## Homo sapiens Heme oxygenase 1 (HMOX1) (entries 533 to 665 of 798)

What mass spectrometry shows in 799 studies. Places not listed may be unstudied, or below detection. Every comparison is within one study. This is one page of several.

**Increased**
human HEK293T cells | MG132 vs DMSO in complete medium | 10x (n=4)
human HEK293T cells | MLN4924 vs DMSO in complete medium | 3.3x (n=4)
human HEK293T cells | MG132 vs DMSO in cysteine-free medium | 30x (n=4)
human HEK293T cells | MLN4924 vs DMSO in cysteine-free medium | 6.2x (n=4)
human HEK293T cells | 0.2 mM CoCl2 (24 h) vs untreated | 4.8x (n=3)
human HepG2 cells | PRMT6 knockout vs none, both in JMJD5 knockout cells | 1.5x (n=3)
human HepG2 cells | simvastatin (25 µM, 48 h) vs vehicle control | 8.7x (n=3, technical repeats)
human HFF-1 foreskin fibroblast cells | monkeypox virus infection (24 h) vs mock infection (24 h) | 2.4x (n=5)
human HFFF-TERT fibroblasts | MG132 (from 2 h after infection) vs no MG132, in vaccinia virus infection at 12 h | 2.2x (n=3)
human HFFF-TERT telomerase-immortalised foreskin fibroblasts | MVA infection with cytosine arabinoside (18 h) vs mock-infected | 2.8x (n=2)
human HMC3 microglial cells | Torin2 (24 h) vs DMSO | 1.8x (n=3)
human HT-1080 fibrosarcoma cells | elesclomol with CuCl2 vs vehicle (DMSO) | 5.4x (n=3)
human HT-1080 fibrosarcoma cells | RSL3 vs vehicle (DMSO) | 4.6x (n=3)
human HT-1080 cells | PSTK knockout vs wild type | 5.7x (n=5)
human HT-1080 cells | PSTK knockout vs wild type, both treated with BSO | 26x (n=5)
human HT-1080 cells | BSO vs untreated, in PSTK knockout cells | 8x (n=5)
human HT29 colorectal cancer cells | PHD2 and GSTP1 double knockout vs control | 1.9x (n=3)
human Huh7 cells | 10 µM DUBTAC A1 (48 h) vs DMSO | 2.1x (n=3)
human Huh7 hepatoma cells | 10 mM FAC vs untreated | 2.1x (n=4)
human Huh7 hepatoma cells | 10 mM FAC with copper vs untreated | 3.1x (n=4)
human imBMEP-A immortalized bone marrow erythroid progenitor cells | day 7 vs day 0 of differentiation | 44x (n=8)
proliferative early-passage human IMR90 lung fibroblasts | Inflachromene (5 days) vs untreated | 2.6x (n=3)
proliferative early-passage human IMR90 lung fibroblasts | DMAG-17 (3 days) vs untreated | 2.5x (n=3)
proliferative early-passage human IMR90 lung fibroblasts | serum starvation (0.01% FBS, 1 day) vs complete medium | 2x (n=3)
proliferative early-passage human IMR90 lung fibroblasts | hydrogen peroxide (2 h, lysed 24 h later) vs untreated | 5.5x (n=3)
human IMR90 lung fibroblasts | 8 uM Bortezomib (4 h) vs untreated, proliferative cells | 1.9x (n=4)
human IMR90 lung fibroblasts | 8 uM Bortezomib (4 h) vs untreated, senescent cells | 2.4x (n=4)
induced hepatocytes differentiated from human iPSCs in culture vs human induced pluripotent stem cells | induced hepatocytes vs iPSCs, both control | 2.5x (n=5)
infrarenal abdominal aorta tissue from human adults | aneurysm tissue without thrombus vs control aorta | 9.3x (n=5)
laser-microdissected inner epidermis (excluding stratum corneum) of human skin biopsies | lesional vs non-lesional skin of psoriasis patients | 1.8x (n=8)
human enteroid-derived intestinal epithelial cell monolayers vs human 3D intestinal enteroids | 2D monolayer vs 3D enteroid, both in organoid growth medium | 79x (n=3)
human NGN3-inducible iPSC-derived neurons (NGN3m line) differentiated in culture | day 5 vs day 0 of doxycycline-induced NGN3 differentiation | 1.8x (n=3)
human NGN3-inducible iPSC-derived neurons (NGN3m line) differentiated in culture | day 5 vs day 3 of doxycycline-induced NGN3 differentiation | 8.7x (n=3)
human Ff-I01 iPSCs differentiated into hepatocyte-like cells in 2D culture | day 4 of differentiation vs day 0 iPSCs | 1.6x (n=2)
human Ff-I01 iPSCs differentiated into hepatocyte-like cells in 2D culture | day 7 of differentiation vs day 0 iPSCs | 2.6x (n=3)
human Ff-I01 iPSCs differentiated into hepatocyte-like cells in 2D culture | day 9 of differentiation vs day 0 iPSCs | 5.2x (n=3)
human Ff-I01 iPSCs differentiated into hepatocyte-like cells in 2D culture | day 11 of differentiation vs day 0 iPSCs | 12x (n=3); this study has 3 more such comparisons
human jejunal enteroids derived from adult stem cells | basal-out suspension culture vs Matrigel culture, both in differentiation medium for 6 days | 25x (n=4)
human jejunal enteroids derived from adult stem cells | apical-out suspension culture vs Matrigel culture, both in differentiation medium for 6 days | 100x (n=4)
human KASUMI-10 acute lymphoblastic leukemia cells | triciribine (6 h) vs DMSO (6 h) | 1.3x (n=4)
human LNCaP prostate cancer cells vs human RWPE-1 benign prostate epithelial cells | LNCaP prostate cancer cells vs benign RWPE-1 cells, both in MEM | 4.7x (n=3)
human LNCaP cells grown in charcoal-stripped serum medium | 10 nM R1881 vs ethanol vehicle | 3.9x (n=3)
membrane proteins from human lung adenocarcinoma cell lines | CL1-5 cell line vs CL1-0 cell line | 5.6x (n=3)
human LX-2 hepatic stellate cell line lysates | TGF-β1 vs untreated | 2x (n=6)
human macrophages cultured on type I collagen | M2a vs M1 polarization, both in 2D culture | 2.3x (n=2)
human macrophages cultured on type I collagen | M2a vs M1 polarization, both in 3D collagen gel | 5.9x (n=2)
human MCF10A cells | TGF-β1 (10 days) vs untreated | 2.2x (n=2)
human MCF7 breast cancer cells | STARD7 shRNA knockdown vs control shRNA | 4.2x (n=3)
human MDA-MB-231 breast cancer cells | NEDD4 siRNA knockdown vs control siRNA | 1.9x (n=3)
human MDA-MB-231 triple-negative breast cancer cells | TR-57 (150 nM, 48 h) vs DMSO vehicle | 4.1x (n=11)
human MDA-MB-435 cells | CPYPP (10 µM, 24 h) vs untreated | 330x (n=2)
human MHH-ES-1 Ewing sarcoma cells with doxycycline-inducible EWSR1-FLI1 shRNA | doxycycline-induced EWSR1-FLI1 knockdown vs untreated | 3.1x (n=3)
human MIA PaCa-2 pancreatic cancer cells | JPH203 vs untreated | 1.3x (n=3)
human MIA PaCa-2 pancreatic cancer cells | JPH203 plus MK-2206 vs JPH203 alone | 1.5x (n=3)
human MiaPaCa-2 pancreatic cancer cells | WEHI-092 (10 µM, 24 h) vs DMSO | 2.3x (n=5)
primary human monocyte-derived macrophages differentiated in vitro from blood CD14+ monocytes | M2a (M-CSF, then IL-4 and IL-13) vs M1 (GM-CSF, then LPS and IFN-γ) | 11x (n=4)
primary human monocyte-derived macrophages differentiated in vitro from blood CD14+ monocytes | M2c (M-CSF, then IL-10) vs M1 (GM-CSF, then LPS and IFN-γ) | 15x (n=4)
human monocyte-derived M1 macrophages (M-CSF differentiated, then LPS and IFN-γ for 2 days) | extracellular ORF8 (12 h) vs mock | 2.9x (n=3)
human monocyte-derived M1 macrophages (M-CSF differentiated, then LPS and IFN-γ for 2 days) | extracellular ORF8 (48 h) vs mock | 2.4x (n=3)
human NCI-H1975 lung carcinoma cells | TGF-beta (24 h) vs unstimulated | 21x (n=3)
human NCI-H929 multiple myeloma cells | KANSL2 overexpression vs empty-vector control | 1.4x (n=4)
human OCI-Ly18 diffuse large B cell lymphoma cells | EZH2 inhibitor vs DMSO | quantified only in EZH2 inhibitor (n=4)
human OMM2.5 uveal melanoma cells expressing Cas9 with a doxycycline-inducible CDS2 sgRNA | doxycycline-induced CDS2 knockout vs DMSO vehicle | 1.8x (n=3)
human OPM2 multiple myeloma cells | 100 nM carfilzomib (4 h) vs DMSO | 1.5x (n=3)
human OPM2 multiple myeloma cells | 3 nM carfilzomib (16 h) vs DMSO | 1.7x (n=3)
human pancreatic ductal adenocarcinoma cells | sotorasib (3 days) vs DMSO | 2x (n=3)
human pancreatic ductal adenocarcinoma cells | JWJ-01-306 (3 days) vs DMSO | 1.6x (n=3)
human pancreatic ductal adenocarcinoma cells | sotorasib (5 days) vs DMSO | 1.7x (n=3)
pancreatic cells differentiated in vitro from human embryonic stem cell line HUES8 | day 59 duct-like organoids vs day 13 pancreatic progenitors | 1.5x (n=3)
Triton X-100 soluble fraction of human pancreatic islets | CDDO vs DMSO vehicle | 11x (n=4)
human PaTu-8902 pancreatic cancer cells | 500 nM brequinar (24 h) vs DMSO | 1.4x (n=3)
human PC-3 prostate cancer cells | β-boswellic acid (50 µM, 48 h) vs untreated | 2x (n=3)
human prostate cancer cells | PDIA1 knockdown vs scrambled control | 3.9x (n=5)
human PSN1 pancreatic cancer cells | JNJ-64619178 plus indisulam (96 h) vs DMSO | 2x (n=8)
human RKO colon carcinoma cells | auranofin vs untreated control | 3.9x (n=3)
human RPE1 cells arrested in G1 with palbociclib | palbociclib alone (enlarged) vs palbociclib plus Torin1 for 6 days | 2.3x (n=3)
human SEM B-cell acute lymphoblastic leukemia cells carrying an auxin-inducible degron on CTCF | CTCF degradation by IAA (24 h) vs untreated | 1.7x (n=3)
human SEM B-cell acute lymphoblastic leukemia cells carrying an auxin-inducible degron on CTCF | CTCF degradation by IAA (48 h) vs untreated | 2.2x (n=3)
parental human SH-SY5Y neuroblastoma cells | CDDO-Me vs untreated | 20x (n=3)
human SH-SY5Y neuroblastoma cells with doxycycline-inducible ZNF746 | CDDO-Me vs untreated, in uninduced ZNF746 line | 25x (n=3)
human SH-SY5Y neuroblastoma cells with doxycycline-inducible ZNF746 | CDDO-Me vs no CDDO-Me, with doxycycline-induced ZNF746 | 24x (n=3)
human SH-SY5Y neuroblastoma cells | FT671 vs DMSO, undifferentiated | 6.6x (n=3)
human SH-SY5Y neuroblastoma cells | differentiation for 10 days vs undifferentiated, wild type | 3.2x (n=3)
skin biopsies of human volunteers | skin incision vs contralateral non-incised skin | 2.7x (n=21)
full-thickness skin biopsies from leg wounds of healthy older adults | 2 days after wounding vs 1 day after wounding | 1.8x (n=14)
full-thickness skin biopsies from leg wounds of healthy older adults | 7 days after wounding vs 1 day after wounding | 2.3x (n=14)
human SK-MEL-2 melanoma cells | CDS2 knockout vs control sgRNA | 3x (n=4)
human SK-MEL-28 melanoma cells | imidazo-pyrazole 3e (72 h) vs DMSO (72 h) | 2.6x (n=2)
human SKOV3-IP1 ovarian cancer cells | 500 nM decitabine vs untreated | 2.6x (n=3)
human SW1222 colorectal cancer cells | hypoxia vs normoxia, both at pH 6.4 | 2.2x (n=3)
human T24 bladder cancer cells | 300 nM violacein (24 h) vs DMSO vehicle | 6.2x (n=5)
human THP-1 monocytic cells | LPS (100 ng/ml, 24 h) vs untreated | 3.2x (n=3)
human THP-1 cells | Semliki Forest virus infection vs mock | 1.6x (n=4)
human THP-1 monocytic cells | 40 nM bis-HTE-dd-cGAMP for 18 h vs untreated | 6.9x (n=4)
PMA-differentiated human THP-1 macrophages | LPS + IFNγ (48 h) vs PBS control | 5.4x (n=4)
PMA-differentiated human THP-1 macrophages stimulated with LPS and IFNγ for 3 h | 2-bromopalmitate vs DMSO vehicle | 1.5x (n=3)
human U1 promonocytic cells latently infected with HIV-1 | prostratin vs untreated | 8.3x (n=3)
human U1 promonocytic cells latently infected with HIV-1 | DON vs untreated | 1.6x (n=3)
human U1 promonocytic cells latently infected with HIV-1 | DON plus prostratin vs untreated | 2.3x (n=3)
human U251 glioblastoma cells under continuous temozolomide treatment | temozolomide for 21 days vs untreated | 1.7x (n=5)
human U2OS osteosarcoma cells | Nutlin-3a (24 h) vs DMSO, in parental cells | 3.2x (n=10)
human U2OS osteosarcoma cells | Nutlin-3a (24 h) vs DMSO, in RFX7 knock-out cells | 3.1x (n=10)
chromatin fraction of human U2OS cells | H2O2 (60 min) vs untreated | 1.6x (n=4)
human U2OS cells | EL133 vs DMSO | 190x (n=4)
human U2OS cells | Bardoxolone vs DMSO | 66x (n=4)
human U2OS cells | EL133 vs Bardoxolone | 2.8x (n=4)
primary human umbilical vein endothelial cells (HUVEC) | 0.5 mM glyoxal (48 h) vs untreated | 24x (n=4)
primary human umbilical vein endothelial cells (HUVEC) | 1 mM glyoxal (48 h) vs untreated | 37x (n=4)
primary human umbilical vein endothelial cells (HUVEC) cultured in vitro | 1 mM glyoxal (48 h) vs untreated | 18x (n=4)
human umbilical vein endothelial cells (HUVEC) cultured under flow or static conditions | laminar shear stress vs static | 11x (n=4)
human umbilical vein endothelial cells (HUVEC) cultured under flow or static conditions | oscillatory shear stress vs static | 7.9x (n=4)
human UM-Chor1 chordoma cells expressing Cas9 | TBXT-inhibiting DARPin D4 vs control DARPin E3_5, both with non-targeting sgRNA | 2.2x (n=3)
human UM-Chor1 chordoma cells expressing Cas9 | TBXT-inhibiting DARPin D4 vs control DARPin E3_5, both with IGFBP3 knockout | 2x (n=3)
human WaGa Merkel cell carcinoma cells | TA shRNA knockdown vs wild type (10 days) | 2x (n=3)

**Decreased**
human 22Rv1 prostate cancer cells vs human RWPE-1 benign prostate epithelial cells | 22Rv1 prostate cancer cells vs benign RWPE-1 cells, both in MEM | 2x (n=3)
human A549 cells | PR8 wild-type influenza A virus infection vs mock | 1.6x (n=6)
human A549 cells | PR8 virus with NS1 F103/M106 infection vs mock | 2.3x (n=6)
human A549 lung adenocarcinoma cells | dexamethasone (1 µM, 48 h) vs untreated | 1.7x (n=4)
human A549 lung carcinoma cells | PRDX6 knockdown vs control siRNA | 1.6x (n=3)
human A549 lung carcinoma cells | PRDX6 knockdown vs control siRNA, both with 4 Gy ionizing radiation | 1.6x (n=3)
human A673 Ewing sarcoma cells | 3D culture vs 2D adherent culture, control shGFP cells | 2x (n=3)
primary B cells isolated from human peripheral blood and cultured | EBV infection (4 days) vs uninfected | 1.9x (n=3)
cultured human brain endothelial cells | interferon gamma vs untreated | 2.7x (n=3)
human Caco-2 cells | TNFa-mix vs untreated | 1.6x (n=6)
human clear cell renal cell carcinoma (ccRCC) cell line cells | STBD1 siRNA knockdown vs control siRNA | 2.2x (n=3)
primary chronic lymphocytic leukemia B cells from peripheral blood of patients, cultured ex vivo | 48 h after BCR stimulation vs before stimulation | 1.5x (n=6)
extracellular vesicles isolated from the interstitium of human colon tissue | colon tumour vs non-tumour mucosa | 2.8x (n=10)
colorectal adenocarcinoma tissue of colorectal cancer patients vs colonic mucosa of colorectal cancer patients | colorectal adenocarcinoma vs matched benign colonic mucosa | 2.5x (n=15)
10-week cortical organoids differentiated from human induced pluripotent stem cells vs human induced pluripotent stem cells (UCLiOO017-A-1 line) | cortical organoids (IDMA medium) vs undifferentiated iPSCs | quantified only in iPSC (n=3)
CT5-3hTERT cancer-associated fibroblast spheroids | everolimus vs DMSO | 2.2x (n=3)
cultured human cells | Toxoplasma gondii infection vs uninfected | 1.5x (n=6)
cultured human cells (FamC set) | Torin vs DMSO | 1.7x (n=4)
human neural stem cells differentiated in culture for 14 days vs human neural stem cells in culture | 14 days of differentiation (PBS) vs undifferentiated | quantified only in undifferentiated (n=3)